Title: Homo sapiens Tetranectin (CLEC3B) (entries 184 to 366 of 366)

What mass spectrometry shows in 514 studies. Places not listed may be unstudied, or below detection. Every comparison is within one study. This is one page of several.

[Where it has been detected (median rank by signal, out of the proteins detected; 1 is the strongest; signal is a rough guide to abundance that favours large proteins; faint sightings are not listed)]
liver sinusoidal endothelial cells | no. 3800 of 6800 (1 study)
cardiac endothelial cells | no. 4300 of 8400 (1 study)
blood outgrowth endothelial cells | no. 4300 of 8300 (1 study)
neutrophils | no. 3300 of 5000 (1 study)
THP-1 macrophages | no. 3500 of 5600 (3 studies, 2600 to 4500)
monocyte-derived macrophages | no. 3400 of 5100 (2 studies, 2300 to 4500)
metastatic pancreatic ductal adenocarcinoma tumor | no. 4000 of 7000 (1 study)
WM239A cells | no. 4100 of 7200 (1 study)
cerebral cortex | no. 3700 of 5600 (3 studies, 3100 to 3800)
HaCaT cells | no. 3700 of 5800 (1 study)
MEL202 R625G-DEG cells | no. 4400 of 7900 (1 study)
HaCaT cells (Homo sapiens with Human alphaherpesvirus 1) | no. 3800 of 5800 (1 study)
A375 cells | no. 4300 of 7600 (2 studies, 3000 to 5600)
GP2d cells | no. 4100 of 6700 (1 study)
osteoblasts | no. 4200 of 7100 (1 study)
HCT116 cells | no. 4300 of 7400 (2 studies, 3500 to 5100)
iPSC-derived neurons | no. 4100 of 6600 (1 study)
embryoid bodies | no. 4800 of 9000 (1 study)
synovial fibroblasts | no. 4000 of 6000 (1 study)
AML cells | no. 4100 of 6000 (1 study)
liver endothelial cells | no. 5000 of 8400 (1 study)
brain | no. 4400 of 6300 (1 study)
NCI-H1568 cells | no. 4700 of 7200 (1 study)
mesangial cells | no. 4700 of 6800 (1 study)
1321N1 cells | no. 6200 of 11000 (1 study)
endothelial colony forming cells | no. 5700 of 8300 (1 study)
aortic endothelial cells | no. 5800 of 8600 (1 study)
kidney endothelial cells | no. 5800 of 8500 (1 study)
embryonic stem cells | no. 6200 of 9000 (1 study)

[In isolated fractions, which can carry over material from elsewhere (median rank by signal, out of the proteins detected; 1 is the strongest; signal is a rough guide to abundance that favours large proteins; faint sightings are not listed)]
cardiac fibroblasts, culture medium | no. 17 of 160 (1 study)
hBMSC-TERT cells, culture medium | no. 18 of 180 (1 study)
THP-1 cells, culture medium | no. 64 of 2000 (1 study)
cerebrospinal fluid, bead-enriched fraction | no. 50 of 880 (1 study)
cerebral organoids, extracellular vesicles | no. 60 of 1300 (1 study)
C91/PL cells, virions (Homo sapiens with Human T-lymphotropic virus 1) | no. 78 of 2100 (1 study)
aqueous humor, depleted of abundant proteins | no. 40 of 530 (1 study)
myotubes, culture medium | no. 96 of 2500 (1 study)
cerebrospinal fluid, depleted of abundant proteins | no. 56 of 730 (4 studies, 56 to 74)
synovial fluid, depleted of abundant proteins | no. 40 of 350 (1 study)
bone marrow mesenchymal stromal cells, culture medium | no. 100 of 1900 (1 study)
adipose-derived stem cells, culture medium | no. 61 of 700 (1 study)
ASC52telo cells, extracellular vesicles | no. 170 of 3700 (1 study)
blood plasma, bead-enriched proteins | no. 45 of 240 (1 study)
blood plasma, depleted of abundant proteins (Homo sapiens with Salmonella enterica) | no. 64 of 350 (1 study)
blood serum, depleted of abundant proteins | no. 84 of 580 (13 studies, middle half 69 to 96)
stem cells from human exfoliated deciduous teeth, culture medium | no. 160 of 2100 (1 study)
amniotic fluid, depleted of abundant proteins (Homo sapiens with Human cytomegalovirus) | no. 110 of 960 (1 study)
blood plasma, depleted of abundant proteins | no. 92 of 640 (31 studies, middle half 76 to 110)
pericardial fluid, depleted of abundant proteins | no. 71 of 380 (1 study)
blood serum, pH 7 aqueous phase fraction | no. 48 of 170 (1 study)
articular cartilage explants, culture medium | no. 100 of 460 (1 study)
adipose-derived mesenchymal stromal cells, culture medium | no. 300 of 3500 (2 studies, 82 to 520)
blood, depleted of abundant proteins | no. 180 of 1100 (1 study)
MDA-MB-231 cells, extracellular vesicles | no. 250 of 2000 (1 study)
atherosclerotic plaque, culture medium | no. 130 of 470 (1 study)
kidney machine perfusate, depleted of abundant proteins | no. 150 of 600 (1 study)
skin, cellular extract | no. 240 of 1500 (1 study)
JEG-3 cells, extracellular vesicles | no. 270 of 1600 (1 study)
bone marrow mesenchymal stem cells, culture medium | no. 200 of 870 (1 study)
cerebrospinal fluid, extracellular vesicles | no. 250 of 1300 (1 study)
MRC-5 cells, extracellular vesicles | no. 200 of 830 (1 study)
blood plasma, perchloric acid-soluble fraction | no. 180 of 660 (1 study)
dermal fibroblasts, extracellular matrix | no. 280 of 1400 (1 study)
MDA-MB-231 cells, culture medium | no. 400 of 2500 (2 studies, 280 to 530)
aorta, whole extract | no. 320 of 1200 (1 study)
retina, lysis buffer extract | no. 600 of 4400 (1 study)
aorta, heparin cation exchange peak | no. 440 of 1900 (1 study)
dental pulp stem cells, culture medium | no. 490 of 2300 (1 study)
hippocampus, lysis buffer extract | no. 750 of 4300 (1 study)
HS-5 cells, culture medium | no. 540 of 1900 (1 study)
MDA-MB-231 cells, cytosol | no. 850 of 4200 (1 study)
colorectal cancer organoids, culture medium | no. 820 of 3700 (1 study)
MCF-7 cells, extracellular vesicles | no. 630 of 2100 (1 study)
iPSC-derived cardiac fibroblast matrix, decellularized extracellular matrix | no. 1200 of 5700 (1 study)

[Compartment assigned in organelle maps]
nucleus (UniProt gives secreted) | NCI-H2009 cells

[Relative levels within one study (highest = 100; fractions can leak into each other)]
HCC2157 cells 100, HCC1599 cells 92, BT-549 cells 74, MDA-MB-468 cells 69, down to SUM185PE cells 43
Kupffer cells 100, liver sinusoidal endothelial cells 18, hepatic stellate cells 5
foreskin fibroblasts 100, embryoid bodies 28, embryonic stem cells 13
foreskin fibroblasts 100, embryoid bodies 49, embryonic stem cells 21
dermis 100, subcutis 72, epidermis 6, stratum corneum 6
HL-60 cells 100, ML-2 cells 40, U-937 cells 36, Kasumi-1 cells 32, down to NB4 cells 10
Kasumi-10 cells 100, RCH-ACV cells 13, COG-LL-356h cells 12, CCRF-HSB-2 cells 11, down to BE-13 cells 6
stromal vascular fraction 100, white adipose tissue 2
SNU-387 cells 100, SNU-182 cells 33, HepG2 cells 29, Hep3B cells 25, down to HuH-1 cells 6
SW1990 cells 100, AsPC-1 cells 73, Panc 10.05 cells 27, PANC-1 cells 12, down to MIA PaCa-2 cells 6
SNU-387 cells 100, PH5CH-LTm cells 48, PH5CM-LTb1 cells 44, SNU-182 cells 34, down to HuH-1 cells 6
fractions of blood plasma: depleted of abundant proteins 100, whole 21, extracellular vesicles 9
fractions of MDA-MB-231 cells: large extracellular vesicles 100, small extracellular vesicles 11, motile vesicles 2, blebbisomes 2

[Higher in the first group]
albumin-depleted amniotic fluid from pregnant women | about 26 weeks vs about 20 weeks of gestation | 1.5x (n=7)
albumin-depleted amniotic fluid from pregnant women | about 31-33 weeks vs about 20 weeks of gestation | 1.5x (n=7)
blood plasma of children | MIS-C fully recovered vs MIS-C acute stage | 1.6x (n=8)
serum from human adults depleted of abundant proteins | 4 months after COVID-19 vs acute phase | 2.6x (n=16)
serum from mothers in a mother-infant cohort | 3 months postpartum vs third trimester of pregnancy | 2.2x (n=22)
human Calu-3 lung adenocarcinoma cells | alpha variant SARS-CoV-2 (3 days) vs not infected | 1.6x (n=3)
human Calu-3 lung adenocarcinoma cells | ancestral SARS-CoV-2 (7 days) vs UV-inactivated ancestral virus | 1.7x (n=3)
human Calu-3 lung adenocarcinoma cells | ancestral SARS-CoV-2 (7 days) vs not infected | 1.6x (n=3)
human Calu-3 lung adenocarcinoma cells | alpha variant SARS-CoV-2 (7 days) vs not infected | 2.1x (n=3)
colorectal carcinoma tissue vs colorectal adenoma tissue | colorectal cancer vs adenoma | 1.8x (n=30)
adipocytes differentiated in culture from stromal vascular fraction cells of human subcutaneous adipose tissue | rosiglitazone vs solvent control | 2.8x (n=7)
embryoid bodies differentiated from human H9 embryonic stem cells vs human H9 embryonic stem cells | embryoid body differentiation vs undifferentiated stem cells | 2x (n=3)
embryoid bodies differentiated from human HS980 embryonic stem cells vs human HS980 embryonic stem cells | embryoid body differentiation vs undifferentiated stem cells | 2.3x (n=3)
esophageal biopsies from humans | Barrett's esophagus vs normal esophagus | 2.1x (n=5)
human fibroblast cells | Sendai virus (6 h) vs uninfected | 1.5x (n=2)
left ventricular myocardium of adult women | non-peripartum cardiomyopathy vs healthy donors | 1.9x (n=4)
human HEK cells with inducible His-tagged SPG7 | doxycycline-induced SPG7 E409Q vs uninduced (DMSO) | 2.3x (n=5)
human HepG2 cells | PRMT6 knockout vs none, both in JMJD5 knockout cells | 1.9x (n=3)
human HFFF-TERT fibroblasts | vaccinia virus 8 h vs 18 h mock | 1.4x (n=3)
human HFFF-TERT fibroblasts | vaccinia virus 12 h vs 18 h mock | 1.6x (n=3)
human HFFF-TERT fibroblasts | vaccinia virus 18 h vs 18 h mock | 1.9x (n=3)
human HFFF-TERT fibroblasts | MG132 (from 2 h after infection) vs no MG132, in vaccinia virus infection at 12 h | 1.4x (n=3)
human HFFF-TERT telomerase-immortalised foreskin fibroblasts | MVA infection (12 h) vs mock-infected | 1.7x (n=2)
human Huh7 hepatoma cells | 1 mM FAC vs untreated | 1.8x (n=4)
human Huh7 hepatoma cells | 1 mM FAC with copper vs untreated | 1.8x (n=4)
human Huh7 hepatoma cells | 10 mM FAC with copper vs untreated | 1.6x (n=4)
decellularized extracellular matrix deposited by iPSC-derived cardiac fibroblasts | pro-fibrotic conditions (no bFGF, higher seeding density) vs control (bFGF) | 5.1x (n=3)
human iPSC-derived (KOLF2.1J) neurons differentiated for 21 days | HSV-1 (MOI 1, 5 days) vs mock infection | 2.1x (n=3)
left ventricular myocardium of human hearts | HFrEF without right ventricular dysfunction vs non-failing donor hearts | 3x (n=10)
left ventricular myocardium of human hearts | HFrEF with right ventricular dysfunction vs non-failing donor hearts | 2.2x (n=10)
RIPA-soluble protein fraction of human liver tissue | severe alcohol-related hepatitis vs healthy liver | 1.6x (n=11)
human MCF7 breast cancer cells | long-term estrogen-deprived (LTED) cells in their own estrogen-free medium vs parental cells in normal medium | 4.3x (n=3)
human MEL202 uveal melanoma cells with SF3B1 R625G mutation | talazoparib (50 nM, 48 h) vs DMSO | 1.4x (n=3)
human MM.1S multiple myeloma cells | E14 (1 µM, 18 h) vs DMSO | 2x (n=4)
human high-grade serous ovarian cancer cells | BCL2 inhibitor (72 h) vs DMSO | 3x (n=3)
formalin-fixed paraffin-embedded pancreas tissue from people | pancreatic ductal adenocarcinoma vs normal | 3.5x (n=9)
human SUM159 breast cancer cells | MZ1-resistant vs parental | 3.8x (n=4)
human THP-1 cells | Semliki Forest virus infection vs mock | 1.9x (n=4)
PMA-differentiated human THP-1 macrophages | MVA infection (12 h) vs mock-infected (12 h) | 4x (n=2)
PMA-differentiated human THP-1 macrophages | MVA infection with cytosine arabinoside (12 h) vs mock-infected (12 h) | 3.7x (n=2)
PMA-differentiated human THP-1 macrophages vs human THP-1 cells | PMA-differentiated M0 macrophages vs undifferentiated THP-1 monocytes | 2.3x (n=3)
human U1 promonocytic cells latently infected with HIV-1 | prostratin vs untreated | 1.3x (n=3)
tissue-engineered human veins | reconditioning with whole blood vs decellularized | 1.4x (n=15)

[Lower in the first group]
conditioned medium of human adipocytes differentiated in culture from adipose-derived stem cells | HSL siRNA knockdown vs control GFP siRNA | 1.6x (n=8)
adrenal gland tissue from children | adrenocortical tumour vs normal adrenal tissue | 2.8x (n=32)
primary B cells isolated from human peripheral blood and cultured | EBV infection (4 days) vs uninfected | 4.3x (n=3)
primary B cells isolated from human peripheral blood and cultured | EBV infection (7 days) vs uninfected | 7.8x (n=3)
primary B cells isolated from human peripheral blood and cultured | EBV infection (14 days) vs uninfected | 8.9x (n=3)
blood plasma of adult humans | subacute spinal cord injury vs uninjured | 1.8x (n=15)
abundant-protein-depleted serum from human adults | cholangiocarcinoma vs normal | 1.7x (n=10)
low molecular weight protein fraction of human serum | gastric carcinoma after surgery vs healthy controls | 1.7x (n=13)
high-abundance-protein-depleted serum from adult humans | COVID-19 patients vs healthy controls | 1.7x (n=7)
serum from human adults | ARDS vs healthy controls | 2.6x (n=5)
serum from human adults | ventilator-associated pneumonia vs healthy controls | 2.5x (n=4)
human bone marrow reticulocytes vs human circulating reticulocytes isolated from peripheral blood | bone marrow (immature) reticulocytes vs circulating reticulocytes | quantified only in circulating reticulocytes (n=4)
cerebrospinal fluid from human donors | 1% blood spike-in vs no blood | 1.8x (n=4)
colorectal adenocarcinoma tissue of colorectal cancer patients vs colonic mucosa of colorectal cancer patients | colorectal adenocarcinoma vs matched benign colonic mucosa | 1.8x (n=15)
embryoid bodies differentiated from human hi12 iPSCs vs human hi12 induced pluripotent stem cells | embryoid bodies vs iPSCs | 1.4x (n=3)
human gingival fibroblasts cultured in vitro | HSV-1 infection 36 h vs 0 h | 1.6x (n=3)
human HCC827 lung adenocarcinoma cells | gefitinib-resistant HCC827/GR vs parental HCC827 | 2.2x (n=3)
human HMC3 microglial cells | narciclasine (24 h) vs DMSO | quantified only in DMSO control (n=3)
proliferative early-passage human IMR90 lung fibroblasts | Inflachromene (5 days) vs untreated | 4.9x (n=3)
human induced pluripotent stem cells 201B7 vs human dermal fibroblasts HDF1388 in culture | iPSC 201B7 vs parental dermal fibroblasts | quantified only in Fibroblasts (n=3)
human jejunal enteroids derived from adult stem cells | apical-out suspension culture vs Matrigel culture, both in differentiation medium for 6 days | quantified only in Matrigel enteroids (n=4)
fresh-frozen tumour tissue from patients with liver or bile duct cancers | hepatocellular carcinoma vs intrahepatic cholangiocarcinoma on normal liver | 3x (n=6)
surgically resected lung tissue from lung adenocarcinoma patients | lung adenocarcinoma vs matched adjacent normal lung | 2.4x (n=22)
lung tissue of non-small cell lung cancer patients | lung tumor vs normal tumor-adjacent tissue | 1.9x (n=25)
serum-free culture medium of human MDA-MB-231 breast cancer cells | palbociclib (7 days) vs DMSO | 1.7x (n=3)
human NCI-H1944 lung adenocarcinoma cells | IFN-γ (48 h) vs no IFN-γ, both with negative control siRNA | 1.4x (n=3)
conditioned medium of human pancreatic stellate cells | SHP099 vs DMSO | 1.9x (n=3)
in vitro differentiated human SGBS adipocytes | 10 µM TBBPS vs DMSO (4 days) | 2.1x (n=4)
in vitro differentiated human SGBS adipocytes | 10 µM TBBPS vs DMSO (8 days) | 1.7x (n=4)
skin biopsies of human volunteers and psoriasis patients | psoriatic lesional skin vs healthy skin | 3.7x (n=5)
full-thickness skin biopsies from leg wounds of healthy older adults | 2 days after wounding vs 1 day after wounding | 2.1x (n=14)
full-thickness skin biopsies from leg wounds of healthy older adults | 7 days after wounding vs 1 day after wounding | 2x (n=14)
culture supernatant of human THP-1 cells | TNF plus cycloheximide (24 h) vs before treatment | 3.8x (n=4)
human U251 glioblastoma cells carrying doxycycline-inducible shRNA | DYRK1A knockdown (doxycycline 72 h) vs same cells without doxycycline | 1.8x (n=3)
urine of adult people | CKD stage 3 vs healthy controls | 2.4x (n=6)

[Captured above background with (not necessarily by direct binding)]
human cerebrospinal fluid peptides in the flow-through of mixed-mode anion exchange glycopeptide enrichment | nanoparticle set A enrichment vs no nanoparticles | 5.7x (n=2)

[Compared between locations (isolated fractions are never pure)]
Homo sapiens | primary adipocytes vs stromal vascular fraction | 210x lower (n=7)
guanidine-HCl extracts of thoracic aortic aneurysm tissue from patients | anion exchange late peak vs protein extract | 30x lower (n=4)
guanidine-HCl extracts of thoracic aortic aneurysm tissue from patients | anion exchange early peak vs protein extract | 54x lower (n=3)
Homo sapiens ascites | EV-rich SEC fraction vs bulk protein SEC fraction | 19x lower (n=12)
archival FFPE triple-negative breast cancer tissue, laser-microdissected cellular neighborhoods | immune-enriched vs tumor-enriched cellular neighborhood | 2.7x higher (n=4)
Homo sapiens cerebrospinal fluid | extracellular vesicles vs input CSF | 4.6x lower (n=2, technical repeats)
Homo sapiens | dermal interstitial fluid vs blood plasma | 29x higher (n=5)
Homo sapiens | foreskin fibroblasts vs H9 embryonic stem cells | 7.4x higher (n=3)
Homo sapiens | foreskin fibroblasts vs HS980 embryonic stem cells | 4.7x higher (n=3)
Homo sapiens | HepG2 cells vs PH5CH hepatocytes | 1.5x higher (n=3)
Homo sapiens | HLE cells vs PH5CH hepatocytes | 2.4x lower (n=3)
Homo sapiens | stroma vs tumor epithelium | 10x higher (n=15)
Homo sapiens | skull vs pelvis | 1.6x higher (n=15)
Homo sapiens | skull vs vertebra | 1.8x higher (n=15)
Homo sapiens | subacromial bursa vs supraspinatus tendon | 6.4x lower (n=7)
Homo sapiens | whole adipose tissue vs stromal vascular fraction | 40x lower (n=7)